Title: N-alpha-Acetylornithine

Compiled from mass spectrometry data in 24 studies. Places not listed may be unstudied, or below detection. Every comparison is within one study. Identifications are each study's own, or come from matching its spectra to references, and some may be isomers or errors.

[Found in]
blood plasma (Homo sapiens): 6 studies
feces (Homo sapiens): 3 studies
cecal contents (Mus musculus): 3 studies
blood serum (Mus musculus): 3 studies
urine (Homo sapiens): 2 studies
blood plasma (Mus musculus): 2 studies
colon contents (Mus musculus): 2 studies
edible part (Capsicum annuum): 1 study
edible part (Cicer arietinum): 1 study
edible part (Daucus carota): 1 study
edible part (Fragaria x ananassa): 1 study
edible part (Glycine max): 1 study
blood serum (Homo sapiens): 1 study
blood serum (Homo sapiens with Plasmodium falciparum): 1 study
liver (Homo sapiens): 1 study
cecal contents (Mus musculus with Clostridioides difficile): 1 study
feces (Mus musculus): 1 study
cecum (Mus musculus with Escherichia coli): 1 study
cecum (Mus musculus): 1 study
colon mucosa (Mus musculus): 1 study
stomach contents (Mus musculus): 1 study
proximal small intestine contents (Mus musculus): 1 study
mid small intestine contents (Mus musculus): 1 study
distal small intestine contents (Mus musculus): 1 study
edible part (Musa acuminata): 1 study
edible part (Ocimum basilicum): 1 study
blood plasma (Rattus norvegicus): 1 study
edible part (Spinacia oleracea): 1 study
small intestine lumen (microbial community with Homo sapiens): 1 study
stool (microbial community with Homo sapiens): 1 study
feces (microbial community with Homo sapiens): 1 study

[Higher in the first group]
amoxicillin vs vehicle — luminal contents of the colon of C57BL/6 mice — 2.6x (n=5)
week 4 vs week 1 after diagnosis — stool of people with primary Clostridioides difficile infection — 1.8x (n=36)

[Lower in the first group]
Plasmodium falciparum malaria vs before infection — serum of children — 1.8x (n=99)
offspring high-fat diet vs control diet, mothers on control diet — serum of adult male C57BL/6J mice — 2.3x (n=7)